Zea mays ATP synthase subunit beta (ZEAMMB73_Zm00001d006403) [A0A1R3NS96]

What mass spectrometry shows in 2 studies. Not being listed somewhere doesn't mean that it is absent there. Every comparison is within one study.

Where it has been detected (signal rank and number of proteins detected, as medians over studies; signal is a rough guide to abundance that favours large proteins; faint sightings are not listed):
- leaf (Zea mays with Bipolaris maydis); no. 48 of 680 (1 study)
- embryo; no. 970 of 1700 (1 study)
- callus; no. 1000 of 1400 (1 study)